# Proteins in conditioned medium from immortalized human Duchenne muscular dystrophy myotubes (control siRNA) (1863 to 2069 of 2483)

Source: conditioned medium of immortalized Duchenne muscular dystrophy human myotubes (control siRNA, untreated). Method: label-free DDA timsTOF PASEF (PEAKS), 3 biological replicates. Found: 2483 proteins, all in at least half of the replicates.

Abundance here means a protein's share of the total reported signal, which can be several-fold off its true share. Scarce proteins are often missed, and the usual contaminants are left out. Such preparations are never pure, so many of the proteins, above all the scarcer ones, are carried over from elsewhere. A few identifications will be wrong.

{"Gene name": "LUC7L3", "Amount (ppm)": 7.6, "Annotated in": "nucleus"}
{"Gene name": "LFNG", "Amount (ppm)": 7.6, "Annotated in": "Golgi"}
{"Gene name": "BCAS2", "Amount (ppm)": 7.6, "Annotated in": "nucleus and nucleolus"}
{"Gene name": "EFTUD2", "Amount (ppm)": 7.5, "Annotated in": "nucleus"}
{"Gene name": "BORCS7", "Amount (ppm)": 7.5, "Annotated in": "lysosome"}
{"Gene name": "SNRPGP15", "Amount (ppm)": 7.4, "Annotated in": "nucleus"}
{"Gene name": "CYRIA", "Amount (ppm)": 7.4, "Annotated in": "membrane"}
{"Gene name": "EFNB2", "Amount (ppm)": 7.4, "Annotated in": "cell membrane and cell junction"}
{"Gene name": "NAPB", "Amount (ppm)": 7.4, "Annotated in": "membrane"}
{"Gene name": "ENDOD1", "Amount (ppm)": 7.4, "Annotated in": "secreted"}
{"Gene name": "PCBP3", "Amount (ppm)": 7.4, "Annotated in": "cytoplasm"}
{"Gene name": "CTNNA2", "Amount (ppm)": 7.4, "Annotated in": "cell membrane and cytoplasm"}
{"Gene name": "RABEP2", "Amount (ppm)": 7.4, "Annotated in": "cytoplasm and early endosome"}
{"Gene name": "RIGI", "Amount (ppm)": 7.4, "Annotated in": "cytoplasm and cell projection"}
{"Gene name": "IGSF8", "Amount (ppm)": 7.4, "Annotated in": "cell membrane"}
{"Gene name": "CCAR2", "Amount (ppm)": 7.4, "Annotated in": "nucleus and cytoplasm"}
{"Gene name": "MYH10", "Amount (ppm)": 7.3, "Annotated in": "cell projection and lamellipodium"}
{"Gene name": "NME3", "Amount (ppm)": 7.3, "Annotated in": "mitochondrion and cytoplasm"}
{"Gene name": "DCBLD2", "Amount (ppm)": 7.2, "Annotated in": "membrane"}
{"Gene name": "PALM", "Amount (ppm)": 7.2, "Annotated in": "cell membrane and cell projection"}
{"Gene name": "SF3A2", "Amount (ppm)": 7.2, "Annotated in": "nucleus"}
{"Gene name": "MAPK14", "Amount (ppm)": 7.2, "Annotated in": "cytoplasm and nucleus"}
{"Gene name": "SCRN3", "Amount (ppm)": 7.2, "Annotated in": ""}
{"Gene name": "NOP2", "Amount (ppm)": 7.2, "Annotated in": "nucleus and nucleolus"}
{"Gene name": "LYPD6B", "Amount (ppm)": 7.2, "Annotated in": "cell membrane"}
{"Gene name": "NOP56", "Amount (ppm)": 7.1, "Annotated in": "nucleus and nucleolus"}
{"Gene name": "IKBKG", "Amount (ppm)": 7.1, "Annotated in": "cytoplasm and nucleus"}
{"Gene name": "SNRPA1", "Amount (ppm)": 7.1, "Annotated in": "nucleus"}
{"Gene name": "ARL2BP", "Amount (ppm)": 7.1, "Annotated in": "cytoplasm and mitochondrion"}
{"Gene name": "NCKAP1", "Amount (ppm)": 7.1, "Annotated in": "cell membrane and cell projection"}
{"Gene name": "MAN1B1", "Amount (ppm)": 7, "Annotated in": "endoplasmic reticulum"}
{"Gene name": "TRIM54", "Amount (ppm)": 7, "Annotated in": "cytoplasm and cytoskeleton"}
{"Gene name": "HOOK3", "Amount (ppm)": 6.9, "Annotated in": "cytoplasm and cytoskeleton"}
{"Gene name": "SMTN", "Amount (ppm)": 6.9, "Annotated in": "cytoplasm and cytoskeleton"}
{"Gene name": "ZC3HAV1", "Amount (ppm)": 6.9, "Annotated in": "cytoplasm and nucleus"}
{"Gene name": "DNAJA1", "Amount (ppm)": 6.9, "Annotated in": "membrane and cytoplasm"}
{"Gene name": "TCN2", "Amount (ppm)": 6.8, "Annotated in": "secreted"}
{"Gene name": "HMGB1P1", "Amount (ppm)": 6.8, "Annotated in": "nucleus and chromosome"}
{"Gene name": "MTSS2", "Amount (ppm)": 6.8, "Annotated in": "cytoplasm and cell projection"}
{"Gene name": "EFNA5", "Amount (ppm)": 6.8, "Annotated in": "cell membrane and membrane"}
{"Gene name": "ENPP2", "Amount (ppm)": 6.8, "Annotated in": "secreted"}
{"Gene name": "HERC4", "Amount (ppm)": 6.8, "Annotated in": "cytoplasm and cytosol"}
{"Gene name": "EPS15", "Amount (ppm)": 6.7, "Annotated in": "cytoplasm and cell membrane"}
{"Gene name": "NT5C", "Amount (ppm)": 6.7, "Annotated in": "cytoplasm"}
{"Gene name": "KCTD16", "Amount (ppm)": 6.7, "Annotated in": "presynaptic cell membrane and postsynaptic cell membrane"}
{"Gene name": "ARHGEF7", "Amount (ppm)": 6.7, "Annotated in": "cell junction and focal adhesion"}
{"Gene name": "FAM114A2", "Amount (ppm)": 6.7, "Annotated in": ""}
{"Gene name": "GOPC", "Amount (ppm)": 6.6, "Annotated in": "cytoplasm and Golgi"}
{"Gene name": "SLC7A5", "Amount (ppm)": 6.6, "Annotated in": "apical cell membrane and cell membrane"}
{"Gene name": "SNX2", "Amount (ppm)": 6.6, "Annotated in": "early endosome membrane and cell projection"}
{"Gene name": "RPS26", "Amount (ppm)": 6.6, "Annotated in": "cytoplasm and cytosol"}
{"Gene name": "RECQL", "Amount (ppm)": 6.6, "Annotated in": "nucleus"}
{"Gene name": "TARDBP", "Amount (ppm)": 6.6, "Annotated in": "nucleus and cytoplasm"}
{"Gene name": "LBH", "Amount (ppm)": 6.6, "Annotated in": "nucleus and cytoplasm"}
{"Gene name": "ADIRF", "Amount (ppm)": 6.6, "Annotated in": "nucleus"}
{"Gene name": "RAB5C", "Amount (ppm)": 6.6, "Annotated in": "cell membrane and early endosome membrane"}
{"Gene name": "XPO7", "Amount (ppm)": 6.5, "Annotated in": "cytoplasm and nucleus"}
{"Gene name": "PPP2CB", "Amount (ppm)": 6.5, "Annotated in": "cytoplasm and nucleus"}
{"Gene name": "ARFGAP2", "Amount (ppm)": 6.5, "Annotated in": "cytoplasm and Golgi"}
{"Gene name": "NSUN2", "Amount (ppm)": 6.5, "Annotated in": "nucleus and nucleolus"}
{"Gene name": "GMPPB", "Amount (ppm)": 6.5, "Annotated in": "cytoplasm"}
{"Gene name": "UXS1", "Amount (ppm)": 6.4, "Annotated in": "Golgi"}
{"Gene name": "PCYT2", "Amount (ppm)": 6.4, "Annotated in": ""}
{"Gene name": "FLOT1", "Amount (ppm)": 6.4, "Annotated in": "cell membrane and endosome"}
{"Gene name": "CHMP3", "Amount (ppm)": 6.4, "Annotated in": "cytoplasm and cytosol"}
{"Gene name": "RAPH1", "Amount (ppm)": 6.4, "Annotated in": "cell membrane and cell projection"}
{"Gene name": "TKFC", "Amount (ppm)": 6.4, "Annotated in": ""}
{"Gene name": "EPS8", "Amount (ppm)": 6.3, "Annotated in": "cytoplasm and cell cortex"}
{"Gene name": "CYB5R3", "Amount (ppm)": 6.3, "Annotated in": "endoplasmic reticulum and mitochondrion"}
{"Gene name": "SNRNP200", "Amount (ppm)": 6.3, "Annotated in": "nucleus"}
{"Gene name": "THUMPD1", "Amount (ppm)": 6.3, "Annotated in": ""}
{"Gene name": "EIF3D", "Amount (ppm)": 6.3, "Annotated in": "cytoplasm"}
{"Gene name": "KREMEN1", "Amount (ppm)": 6.3, "Annotated in": "cell membrane"}
{"Gene name": "RNF7", "Amount (ppm)": 6.3, "Annotated in": "cytoplasm and nucleus"}
{"Gene name": "CTPS1", "Amount (ppm)": 6.3, "Annotated in": "cytoplasm and cytosol"}
{"Gene name": "HDGFL2", "Amount (ppm)": 6.2, "Annotated in": "nucleus and cytoplasm"}
{"Gene name": "ARF6", "Amount (ppm)": 6.2, "Annotated in": "cytoplasm and cytosol"}
{"Gene name": "IFI35", "Amount (ppm)": 6.2, "Annotated in": "cytoplasm and nucleus"}
{"Gene name": "RNASET2", "Amount (ppm)": 6.2, "Annotated in": "secreted and lysosome"}
{"Gene name": "NRG1", "Amount (ppm)": 6.2, "Annotated in": "cell membrane and secreted"}
{"Gene name": "PYM1", "Amount (ppm)": 6.2, "Annotated in": "cytoplasm and nucleus"}
{"Gene name": "SEPTIN8", "Amount (ppm)": 6.1, "Annotated in": "cytoplasm and cytoskeleton"}
{"Gene name": "EPHA5", "Amount (ppm)": 6.1, "Annotated in": "cell membrane and cell projection"}
{"Gene name": "CHST14", "Amount (ppm)": 6.1, "Annotated in": "Golgi"}
{"Gene name": "NECTIN3", "Amount (ppm)": 6.1, "Annotated in": "cell membrane and postsynaptic cell membrane"}
{"Gene name": "COPRS", "Amount (ppm)": 6.1, "Annotated in": "nucleus"}
{"Gene name": "HIBCH", "Amount (ppm)": 6, "Annotated in": "mitochondrion"}
{"Gene name": "FAM107B", "Amount (ppm)": 6, "Annotated in": ""}
{"Gene name": "MRAS", "Amount (ppm)": 6, "Annotated in": "cell membrane"}
{"Gene name": "UBL4A", "Amount (ppm)": 6, "Annotated in": "cytoplasm and cytosol"}
{"Gene name": "SRP68", "Amount (ppm)": 5.9, "Annotated in": "cytoplasm and nucleus"}
{"Gene name": "POLR2I", "Amount (ppm)": 5.9, "Annotated in": "nucleus and nucleolus"}
{"Gene name": "ATP6V1F", "Amount (ppm)": 5.9, "Annotated in": "cytoplasmic vesicle and secretory vesicle"}
{"Gene name": "BID", "Amount (ppm)": 5.9, "Annotated in": "cytoplasm and mitochondrion"}
{"Gene name": "RNF11", "Amount (ppm)": 5.9, "Annotated in": "early endosome and recycling endosome"}
{"Gene name": "FKBP14", "Amount (ppm)": 5.9, "Annotated in": "endoplasmic reticulum"}
{"Gene name": "UBXN4", "Amount (ppm)": 5.9, "Annotated in": "endoplasmic reticulum and nucleus"}
{"Gene name": "UNC45A", "Amount (ppm)": 5.9, "Annotated in": "cytoplasm and perinuclear region"}
{"Gene name": "RPL21", "Amount (ppm)": 5.9, "Annotated in": "cytoplasm and cytosol"}
{"Gene name": "MAP2K1", "Amount (ppm)": 5.9, "Annotated in": "cytoplasm and cytoskeleton"}
{"Gene name": "PLTP", "Amount (ppm)": 5.9, "Annotated in": "secreted and nucleus"}
{"Gene name": "SNAPIN", "Amount (ppm)": 5.9, "Annotated in": "membrane and cytoplasm"}
{"Gene name": "CHST15", "Amount (ppm)": 5.9, "Annotated in": "Golgi"}
{"Gene name": "PARP1", "Amount (ppm)": 5.8, "Annotated in": "chromosome and nucleus"}
{"Gene name": "GOLGB1", "Amount (ppm)": 5.8, "Annotated in": "Golgi"}
{"Gene name": "QNG1", "Amount (ppm)": 5.8, "Annotated in": ""}
{"Gene name": "S100A9", "Amount (ppm)": 5.8, "Annotated in": "secreted and cytoplasm"}
{"Gene name": "STYXL2", "Amount (ppm)": 5.8, "Annotated in": "cytoplasm and myofibril"}
{"Gene name": "NUP37", "Amount (ppm)": 5.8, "Annotated in": "chromosome and centromere"}
{"Gene name": "ZC3H15", "Amount (ppm)": 5.8, "Annotated in": "cytoplasm and nucleus"}
{"Gene name": "UBE2G1", "Amount (ppm)": 5.7, "Annotated in": ""}
{"Gene name": "TUBB2B", "Amount (ppm)": 5.7, "Annotated in": "cytoplasm and cytoskeleton"}
{"Gene name": "ARFGAP3", "Amount (ppm)": 5.7, "Annotated in": "cytoplasm and Golgi"}
{"Gene name": "ISOC1", "Amount (ppm)": 5.7, "Annotated in": ""}
{"Gene name": "MYPN", "Amount (ppm)": 5.7, "Annotated in": "cytoplasm and nucleus"}
{"Gene name": "TXLNB", "Amount (ppm)": 5.7, "Annotated in": ""}
{"Gene name": "SCPEP1", "Amount (ppm)": 5.7, "Annotated in": "secreted"}
{"Gene name": "CNPY4", "Amount (ppm)": 5.7, "Annotated in": "secreted"}
{"Gene name": "TIMP3", "Amount (ppm)": 5.7, "Annotated in": "secreted and extracellular space"}
{"Gene name": "PPP3CB", "Amount (ppm)": 5.7, "Annotated in": "cytoplasm"}
{"Gene name": "PAWR", "Amount (ppm)": 5.6, "Annotated in": "cytoplasm and nucleus"}
{"Gene name": "UBL5", "Amount (ppm)": 5.6, "Annotated in": "cytoplasm and nucleus"}
{"Gene name": "SHC1", "Amount (ppm)": 5.6, "Annotated in": "cytoplasm and cell junction"}
{"Gene name": "ABCF1", "Amount (ppm)": 5.6, "Annotated in": "cytoplasm and nucleus"}
{"Gene name": "DEK", "Amount (ppm)": 5.6, "Annotated in": "nucleus"}
{"Gene name": "CLINT1", "Amount (ppm)": 5.6, "Annotated in": "cytoplasm and perinuclear region"}
{"Gene name": "CCBE1", "Amount (ppm)": 5.6, "Annotated in": "secreted"}
{"Gene name": "ROBO1", "Amount (ppm)": 5.6, "Annotated in": "cell membrane and cell projection"}
{"Gene name": "BROX", "Amount (ppm)": 5.5, "Annotated in": "nucleus"}
{"Gene name": "ROCK1", "Amount (ppm)": 5.5, "Annotated in": "cytoplasm and cytoskeleton"}
{"Gene name": "SDF2L1", "Amount (ppm)": 5.5, "Annotated in": "endoplasmic reticulum"}
{"Gene name": "TRIP10", "Amount (ppm)": 5.5, "Annotated in": "cytoplasm and cytoskeleton"}
{"Gene name": "ATF6B", "Amount (ppm)": 5.5, "Annotated in": "endoplasmic reticulum and nucleus"}
{"Gene name": "SHISA2", "Amount (ppm)": 5.5, "Annotated in": "endoplasmic reticulum"}
{"Gene name": "SRRM2", "Amount (ppm)": 5.5, "Annotated in": "nucleus"}
{"Gene name": "NT5C2", "Amount (ppm)": 5.5, "Annotated in": "cytoplasm and cytosol"}
{"Gene name": "SUMF1", "Amount (ppm)": 5.5, "Annotated in": "endoplasmic reticulum"}
{"Gene name": "CHMP4A", "Amount (ppm)": 5.5, "Annotated in": "cytoplasmic vesicle membrane and late endosome membrane"}
{"Gene name": "DKK1", "Amount (ppm)": 5.5, "Annotated in": "secreted"}
{"Gene name": "GPX1", "Amount (ppm)": 5.5, "Annotated in": "cytoplasm and mitochondrion"}
{"Gene name": "MCRIP1", "Amount (ppm)": 5.4, "Annotated in": "nucleus and cytoplasm"}
{"Gene name": "YTHDF2", "Amount (ppm)": 5.4, "Annotated in": "cytoplasm and cytosol"}
{"Gene name": "PDCD1LG2", "Amount (ppm)": 5.4, "Annotated in": "secreted and endomembrane system"}
{"Gene name": "PRRC2C", "Amount (ppm)": 5.4, "Annotated in": "cytoplasm and stress granule"}
{"Gene name": "B3GNT2", "Amount (ppm)": 5.4, "Annotated in": "Golgi"}
{"Gene name": "SRSF7", "Amount (ppm)": 5.4, "Annotated in": "nucleus and cytoplasm"}
{"Gene name": "MIX23", "Amount (ppm)": 5.4, "Annotated in": ""}
{"Gene name": "DRG1", "Amount (ppm)": 5.3, "Annotated in": "nucleus and cytoplasm"}
{"Gene name": "MBNL1", "Amount (ppm)": 5.3, "Annotated in": "nucleus and cytoplasm"}
{"Gene name": "PAIP2", "Amount (ppm)": 5.3, "Annotated in": "cytoplasm"}
{"Gene name": "IGBP1", "Amount (ppm)": 5.3, "Annotated in": "cytoplasm"}
{"Gene name": "AAMDC", "Amount (ppm)": 5.3, "Annotated in": "cytoplasm"}
{"Gene name": "RWDD1", "Amount (ppm)": 5.3, "Annotated in": ""}
{"Gene name": "XRCC4", "Amount (ppm)": 5.2, "Annotated in": "nucleus and chromosome"}
{"Gene name": "USP15", "Amount (ppm)": 5.2, "Annotated in": "cytoplasm and nucleus"}
{"Gene name": "SUMO3", "Amount (ppm)": 5.2, "Annotated in": "cytoplasm and nucleus"}
{"Gene name": "FDFT1", "Amount (ppm)": 5.2, "Annotated in": "endoplasmic reticulum"}
{"Gene name": "SSRP1", "Amount (ppm)": 5.2, "Annotated in": "nucleus and nucleolus"}
{"Gene name": "UBA2", "Amount (ppm)": 5.2, "Annotated in": "cytoplasm and nucleus"}
{"Gene name": "UBA5", "Amount (ppm)": 5.2, "Annotated in": "cytoplasm and nucleus"}
{"Gene name": "SHMT2", "Amount (ppm)": 5.2, "Annotated in": "mitochondrion and cytoplasm"}
{"Gene name": "DNAJA2", "Amount (ppm)": 5.2, "Annotated in": "membrane"}
{"Gene name": "PWP1", "Amount (ppm)": 5.2, "Annotated in": "nucleus and nucleolus"}
{"Gene name": "DNAJC3", "Amount (ppm)": 5.2, "Annotated in": "endoplasmic reticulum"}
{"Gene name": "STX4", "Amount (ppm)": 5.2, "Annotated in": "cell membrane and cell projection"}
{"Gene name": "ZNF428", "Amount (ppm)": 5.2, "Annotated in": ""}
{"Gene name": "RPA2", "Amount (ppm)": 5.2, "Annotated in": "nucleus and pml body"}
{"Gene name": "CTBP1", "Amount (ppm)": 5.1, "Annotated in": "cytoplasm and nucleus"}
{"Gene name": "SSNA1", "Amount (ppm)": 5.1, "Annotated in": "nucleus and cytoplasm"}
{"Gene name": "H2BC12", "Amount (ppm)": 5.1, "Annotated in": "nucleus and chromosome"}
{"Gene name": "CXCL12", "Amount (ppm)": 5, "Annotated in": "secreted"}
{"Gene name": "SNX18", "Amount (ppm)": 5, "Annotated in": "endomembrane system and endosome membrane"}
{"Gene name": "NOL3", "Amount (ppm)": 5, "Annotated in": "nucleus and nucleolus"}
{"Gene name": "SRA1", "Amount (ppm)": 5, "Annotated in": "nucleus and cytoplasm"}
{"Gene name": "PCDHGB7", "Amount (ppm)": 5, "Annotated in": "cell membrane"}
{"Gene name": "MACROH2A1", "Amount (ppm)": 5, "Annotated in": "nucleus and chromosome"}
{"Gene name": "RAB11FIP5", "Amount (ppm)": 5, "Annotated in": "cytoplasm and recycling endosome membrane"}
{"Gene name": "TIGAR", "Amount (ppm)": 5, "Annotated in": "cytoplasm and nucleus"}
{"Gene name": "KPNA6", "Amount (ppm)": 5, "Annotated in": ""}
{"Gene name": "GCN1", "Amount (ppm)": 5, "Annotated in": "cytoplasm"}
{"Gene name": "EIF4E2", "Amount (ppm)": 4.9, "Annotated in": "cytoplasm and p-body"}
{"Gene name": "HSPA4L", "Amount (ppm)": 4.9, "Annotated in": "cytoplasm and nucleus"}
{"Gene name": "COX4I1", "Amount (ppm)": 4.9, "Annotated in": "mitochondrion"}
{"Gene name": "AGL", "Amount (ppm)": 4.9, "Annotated in": "cytoplasm"}
{"Gene name": "HADH", "Amount (ppm)": 4.9, "Annotated in": "mitochondrion"}
{"Gene name": "ACTL6A", "Amount (ppm)": 4.9, "Annotated in": "nucleus"}
{"Gene name": "CHKB", "Amount (ppm)": 4.9, "Annotated in": ""}
{"Gene name": "WNK1", "Amount (ppm)": 4.9, "Annotated in": "cytoplasm and nucleus"}
{"Gene name": "L3HYPDH", "Amount (ppm)": 4.8, "Annotated in": ""}
{"Gene name": "RFTN1", "Amount (ppm)": 4.8, "Annotated in": "cell membrane and cytoplasm"}
{"Gene name": "APRT", "Amount (ppm)": 4.8, "Annotated in": "cytoplasm"}
{"Gene name": "COMMD6", "Amount (ppm)": 4.8, "Annotated in": "nucleus and cytoplasm"}
{"Gene name": "PURA", "Amount (ppm)": 4.8, "Annotated in": "nucleus"}
{"Gene name": "TRIM16", "Amount (ppm)": 4.8, "Annotated in": "cytoplasm"}
{"Gene name": "NECTIN1", "Amount (ppm)": 4.8, "Annotated in": "cell membrane and cell junction"}
{"Gene name": "PDCD6", "Amount (ppm)": 4.8, "Annotated in": "endoplasmic reticulum and cytoplasmic vesicle"}
{"Gene name": "MVK", "Amount (ppm)": 4.7, "Annotated in": "cytoplasm and peroxisome"}
{"Gene name": "GLTP", "Amount (ppm)": 4.7, "Annotated in": "cytoplasm"}
{"Gene name": "DCTN6", "Amount (ppm)": 4.7, "Annotated in": "cytoplasm and cytoskeleton"}
{"Gene name": "TRIO", "Amount (ppm)": 4.7, "Annotated in": "cytoplasm and cell projection"}
{"Gene name": "HINT2", "Amount (ppm)": 4.7, "Annotated in": "mitochondrion"}
{"Gene name": "SNRPB2", "Amount (ppm)": 4.7, "Annotated in": "nucleus"}
{"Gene name": "POLR2D", "Amount (ppm)": 4.6, "Annotated in": "nucleus"}
{"Gene name": "RAB18", "Amount (ppm)": 4.6, "Annotated in": "endoplasmic reticulum and Golgi"}
{"Gene name": "ACSS2", "Amount (ppm)": 4.6, "Annotated in": "cytoplasm and cytosol"}
{"Gene name": "PCDHB14", "Amount (ppm)": 4.6, "Annotated in": "cell membrane"}
{"Gene name": "MARCKSL1", "Amount (ppm)": 4.5, "Annotated in": "cytoplasm and cytoskeleton"}